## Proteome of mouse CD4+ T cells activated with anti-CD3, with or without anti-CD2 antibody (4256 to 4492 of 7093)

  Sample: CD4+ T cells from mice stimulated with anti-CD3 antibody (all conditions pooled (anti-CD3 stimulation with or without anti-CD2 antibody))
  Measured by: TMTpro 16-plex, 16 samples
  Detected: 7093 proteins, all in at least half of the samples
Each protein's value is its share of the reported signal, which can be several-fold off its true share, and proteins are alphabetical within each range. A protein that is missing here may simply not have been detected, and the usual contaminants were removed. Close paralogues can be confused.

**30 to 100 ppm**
symbol	protein
Aasdhppt	L-aminoadipate-semialdehyde dehydrogenase-phosphopantetheinyl transferase
Abcd1	ATP-binding cassette sub-family D member 1
Abcd3	ATP-binding cassette sub-family D member 3
Actr5	Actin-related protein 5
Aff3	AF4/FMR2 family member 3
Ambra1	Activating molecule in BECN1-regulated autophagy protein 1
Ano6	Anoctamin-6
Arpp19	cAMP-regulated phosphoprotein 19
Arsb	Arylsulfatase B
Asph	Aspartyl/asparaginyl beta-hydroxylase
Atad5	ATPase family AAA domain-containing protein 5
Atp5if1	ATPase inhibitor, mitochondrial
Atp5pf	ATP synthase peripheral stalk subunit F6, mitochondrial
Avl9	Late secretory pathway protein AVL9 homolog
Bank1	B-cell scaffold protein with ankyrin repeats
Bbx	HMG box transcription factor BBX
Bcl2	Apoptosis regulator Bcl-2
Bcl7a	B-cell CLL/lymphoma 7 protein family member A
Brat1	Integrator complex assembly factor BRAT1
Brd9	Bromodomain-containing protein 9
Cabin1	Calcineurin-binding protein cabin-1
Cacfd1	Calcium channel flower homolog
Cant1	Soluble calcium-activated nucleotidase 1
Carhsp1	Calcium-regulated heat stable protein 1
Casc3	Protein CASC3
Cbr4	3-oxoacyl-[acyl-carrier-protein] reductase
Cbx8	Chromobox protein homolog 8
Ccdc127	Coiled-coil domain-containing protein 127
Ccdc90b	Coiled-coil domain-containing protein 90B, mitochondrial
Ccnh	Cyclin-H
Ccnt1	Cyclin-T1
Ccr7	C-C chemokine receptor type 7
Cd180	CD180 antigen
Cdc27	Cell division cycle protein 27 homolog
Cdc34	Ubiquitin-conjugating enzyme E2 R1
Cdkal1	Threonylcarbamoyladenosine tRNA methylthiotransferase
Cenpe	Centromere-associated protein E
Chchd4	Mitochondrial intermembrane space import and assembly protein 40
Chuk	Inhibitor of nuclear factor kappa-B kinase subunit alpha
Clcc1	Chloride channel CLIC-like protein 1
Cmss1	Protein CMSS1
Cog6	Conserved oligomeric Golgi complex subunit 6
Commd7	COMM domain-containing protein 7
Comtd1	Catechol O-methyltransferase domain-containing protein 1
Coq8b	Atypical kinase COQ8B, mitochondrial
Crat	Carnitine O-acetyltransferase
Crbn	Protein cereblon
Crybg1	Crystallin beta-gamma domain containing 1
Dapp1	Dual adapter for phosphotyrosine and 3-phosphotyrosine and 3-phosphoinositide
Dars2	Aspartate--tRNA ligase, mitochondrial
Dcaf11	DDB1- and CUL4-associated factor 11
Ddr1	Epithelial discoidin domain-containing receptor 1
Dglucy	D-glutamate cyclase, mitochondrial
Diaph3	Protein diaphanous homolog 3
Dnajc21	DnaJ homolog subfamily C member 21
Dock5	Dedicator of cytokinesis protein 5
Eef1akmt2	EEF1A lysine methyltransferase 2
Ehbp1l1	EH domain-binding protein 1-like protein 1
Eif1b	Eukaryotic translation initiation factor 1b
Elp5	Elongator complex protein 5
Endod1	Endonuclease domain-containing 1 protein
Entpd1	Ectonucleoside triphosphate diphosphohydrolase 1
Erlec1	Endoplasmic reticulum lectin 1
Evi2b	Protein EVI2B
Eya3	Protein phosphatase EYA3
Fcf1	rRNA-processing protein FCF1 homolog
Fiz1	Flt3-interacting zinc finger protein 1
Gfer	FAD-linked sulfhydryl oxidase ALR
Gigyf1	GRB10-interacting GYF protein 1
Gnpat	Dihydroxyacetone phosphate acyltransferase
Gnpnat1	Glucosamine 6-phosphate N-acetyltransferase
Gosr2	Golgi SNAP receptor complex member 2
Gpalpp1	GPALPP motifs-containing protein 1
Gpnmb	Transmembrane glycoprotein NMB
Gpr107	Protein GPR107
Gps2	G protein pathway suppressor 2
Gramd1a	Protein Aster-A
Gramd1b	Protein Aster-B
Gtf2a1	Transcription initiation factor IIA subunit 1
Gtse1	G2 and S phase-expressed protein 1
H2-M3	Histocompatibility 2, M region locus 3
Haus6	HAUS augmin-like complex, subunit 6
Hdgfl3	Hepatoma-derived growth factor-related protein 3
Hmmr	Hyaluronan mediated motility receptor
Hspa13	Heat shock 70 kDa protein 13
Igfbp4	Insulin-like growth factor-binding protein 4
Inpp5f	Phosphatidylinositide phosphatase SAC2
Iqsec1	IQ motif and SEC7 domain-containing protein 1
Isca1	Iron-sulfur cluster assembly 1 homolog, mitochondrial
Isg15	Ubiquitin-like protein ISG15
Isg20	Interferon-stimulated gene 20 kDa protein
Itm2b	Integral membrane protein 2B
Kdm5c	Lysine-specific demethylase 5C
Kdm6a	Lysine-specific demethylase 6A
Kif1b	Kinesin-like protein KIF1B
Klc4	Kinesin light chain 4
Ksr1	Kinase suppressor of Ras 1
Lactb2	Endoribonuclease LACTB2
Lamtor3	Ragulator complex protein LAMTOR3
Ldb1	LIM domain-binding protein 1
Ldlrap1	Low density lipoprotein receptor adapter protein 1
Lipe	Hormone-sensitive lipase
Lmf1	Lipase maturation factor 1
Lpcat1	Lysophosphatidylcholine acyltransferase 1
Lpcat4	Lysophospholipid acyltransferase LPCAT4
Lsm5	U6 snRNA-associated Sm-like protein LSm5
Maip1	m-AAA protease-interacting protein 1, mitochondrial
Map3k4	Mitogen-activated protein kinase kinase kinase 4
Mcee	Methylmalonyl-CoA epimerase, mitochondrial
Med15	Mediator of RNA polymerase II transcription subunit 15
Med6	Mediator of RNA polymerase II transcription subunit 6
Mettl1	tRNA (guanine-N(7)-)-methyltransferase
Micall1	MICAL-like protein 1
Mmrn1	Multimerin-1
Mpg	DNA-3-methyladenine glycosylase
Mrpl55	Large ribosomal subunit protein mL55
Mrps10	Small ribosomal subunit protein uS10m
Mrps18a	Large ribosomal subunit protein mL66
Mtatp8	ATP synthase F(0) complex subunit 8
Mtch1	Mitochondrial carrier homolog 1
Myh10	Myosin-10
Ncoa6	Nuclear receptor coactivator 6
Nde1	Nuclear distribution protein nudE homolog 1
Ndfip1	NEDD4 family-interacting protein 1
Ndrg3	Protein NDRG3
Ndufb6	NADH dehydrogenase [ubiquinone] 1 beta subcomplex subunit 6
Nfkbia	NF-kappa-B inhibitor alpha
Nkap/Nkapl	NF-kappa-B-activating protein
Nktr	NK-tumor recognition protein
Nme7	Nucleoside diphosphate kinase homolog 7
Nopchap1	NOP protein chaperone 1
Nsrp1	Nuclear speckle splicing regulatory protein 1
Nsun6	tRNA (cytosine(72)-C(5))-methyltransferase NSUN6
Nt5dc3	5'-nucleotidase domain-containing protein 3
Ntpcr	Cancer-related nucleoside-triphosphatase homolog
Numb	Protein numb homolog
Oas1a	2'-5'-oligoadenylate synthase 1A
Orc3	Origin recognition complex subunit 3
Osbpl11	Oxysterol-binding protein-related protein 11
Osbpl5	Oxysterol-binding protein-related protein 5
Ostm1	Osteopetrosis-associated transmembrane protein 1
Pank2	Pantothenate kinase 2, mitochondrial
Parp4	Protein mono-ADP-ribosyltransferase PARP4
Parvb	Beta-parvin
Pcyox1	Prenylcysteine oxidase 1
Pecr	Peroxisomal trans-2-enoyl-CoA reductase
Pggt1b	Geranylgeranyl transferase type-1 subunit beta
Phc3	Polyhomeotic-like protein 3
Pi4k2a	Phosphatidylinositol 4-kinase type 2-alpha
Pih1d1	PIH1 domain-containing protein 1
Pithd1	PITH domain-containing protein 1
Plaat3	Phospholipase A and acyltransferase 3
Plbd1	Phospholipase B-like 1
Pnisr	Arginine/serine-rich protein PNISR
Pno1	RNA-binding protein PNO1
Poc5	Centrosomal protein POC5
Pofut1	GDP-fucose protein O-fucosyltransferase 1
Pole	DNA polymerase epsilon catalytic subunit A
Pole2	DNA polymerase epsilon subunit 2
Polr1h	DNA-directed RNA polymerase I subunit RPA12
Polr2d	DNA-directed RNA polymerase II subunit RPB4
Ppm1d	Protein phosphatase 1D
Ppp2r5e	Serine/threonine-protein phosphatase 2A 56 kDa regulatory subunit epsilon isoform
Prcc	Papillary Renal Cell carcinoma (Translocation-associated)
Prmt7	Protein arginine N-methyltransferase 7
Prrc1	Protein PRRC1
Prss34	Mast cell protease-11
Ptpre	Receptor-type tyrosine-protein phosphatase epsilon
Rab37	Ras-related protein Rab-37
Rab43	Ras-related protein Rab-43
Rad54l2	Helicase ARIP4
Raf1	RAF proto-oncogene serine/threonine-protein kinase
Rala	Ras-related protein Ral-A
Rbm45	RNA-binding protein 45
Rcbtb2	RCC1 and BTB domain-containing protein 2
Rflnb	Refilin-B
Rhot2	Mitochondrial Rho GTPase 2
Rictor	Rapamycin-insensitive companion of mTOR
Rint1	RAD50-interacting protein 1
Rlim	E3 ubiquitin-protein ligase RLIM
Rnf126	E3 ubiquitin-protein ligase RNF126
rp9	Retinitis pigmentosa 9 protein homolog
Rtn3	Reticulon-3
Scamp4	Secretory carrier-associated membrane protein 4
Sdhc	Succinate dehydrogenase cytochrome b560 subunit, mitochondrial
Selenbp2/Selenbp1	Selenium-binding protein 2
Selenok	Selenoprotein K
Selenot	Thioredoxin reductase-like selenoprotein T
Setd6	N-lysine methyltransferase SETD6
Sfxn2	Sideroflexin-2
Sh2d1a	SH2 domain-containing protein 1A
Shprh	E3 ubiquitin-protein ligase SHPRH
Slamf6	SLAM family member 6
Slc25a22	Mitochondrial glutamate carrier 1
Slc9a9	Sodium/hydrogen exchanger 9
Smarcad1	SWI/SNF-related matrix-associated actin-dependent regulator of chromatin subfamily A containing DEAD/H box 1
Smg7	Nonsense-mediated mRNA decay factor SMG7
Smyd3	Histone-lysine N-methyltransferase SMYD3
Snx3	Sorting nexin-3
Sqstm1	Sequestosome-1
Ssr3	Translocon-associated protein subunit gamma
Sts	Steryl-sulfatase
Supt20h	Transcription factor SPT20 homolog
Surf1	Surfeit locus protein 1
Tab1	TGF-beta-activated kinase 1 and MAP3K7-binding protein 1
Tcf25	Ribosome quality control complex subunit TCF25
Tcp11l2	T-complex protein 11-like protein 2
Tgfbi	Transforming growth factor-beta-induced protein ig-h3
Tmem192	Transmembrane protein 192
Tmsb10/Tmsb4x	Thymosin beta-10
Tmt1a	Methyltransferase like 7A1
Tnni2	Troponin I, fast skeletal muscle
Tom1	Target of Myb1 membrane trafficking protein
Tor3a	Torsin-3A
Tp53rkb	EKC/KEOPS complex subunit Tp53rkb
Trafd1	TRAF-type zinc finger domain-containing protein 1
Trmt1	tRNA (guanine(26)-N(2))-dimethyltransferase
Trp53i11	Tumor protein p53-inducible protein 11
Ttc5	Tetratricopeptide repeat protein 5
Ttf2	Transcription termination factor 2
Tubb3	Tubulin beta-3 chain
Tubg1/Tubg2	Tubulin gamma-1 chain
Twf1	Twinfilin-1
Txndc9	Thioredoxin domain-containing protein 9
Ubp1	Upstream-binding protein 1
Uprt	Uracil phosphoribosyltransferase homolog
Uros	Uroporphyrinogen-III synthase
Utp23	rRNA-processing protein UTP23 homolog
Uvrag	UV radiation resistance-associated protein
Vamp3	Vesicle-associated membrane protein 3
Vkorc1l1	Vitamin K epoxide reductase complex subunit 1-like protein 1
Wdr4	tRNA (guanine-N(7)-)-methyltransferase non-catalytic subunit WDR4
Wipi2	WD repeat domain phosphoinositide-interacting protein 2
Ythdc2	3'-5' RNA helicase YTHDC2
Zbtb7b	Zinc finger and BTB domain-containing protein 7B
Znf865	Zinc finger protein 865
Zwilch	Protein zwilch homolog